Title: DEFB1, Beta-defensin 1, Sus scrofa [Q6R953]

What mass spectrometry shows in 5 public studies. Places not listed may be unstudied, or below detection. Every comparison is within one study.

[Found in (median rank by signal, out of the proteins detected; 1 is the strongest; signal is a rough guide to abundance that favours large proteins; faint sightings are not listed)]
* sperm [rank 230 of 1700 (1 study)]
* sperm [rank 440 of 1800 (1 study)]

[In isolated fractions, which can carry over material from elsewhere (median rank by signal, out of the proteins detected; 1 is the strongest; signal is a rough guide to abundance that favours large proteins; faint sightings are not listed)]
* seminal plasma, extracellular vesicles [rank 270 of 1200 (3 studies, 200 to 430)]